PSA7 – Proteasome subunit alpha type, Salmo salar [B9EM89]

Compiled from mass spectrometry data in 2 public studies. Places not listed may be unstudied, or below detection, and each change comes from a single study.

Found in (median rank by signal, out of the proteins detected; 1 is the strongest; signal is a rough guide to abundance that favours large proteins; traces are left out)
* skin mucus; no. 280 of 860 (1 study)
* telencephalon; no. 1100 of 9700 (1 study)
* pituitary gland; no. 1300 of 9400 (1 study)
* cerebellum; no. 1600 of 9300 (1 study)
* optic tectum; no. 1700 of 9400 (1 study)
* medulla oblongata; no. 2000 of 9100 (1 study)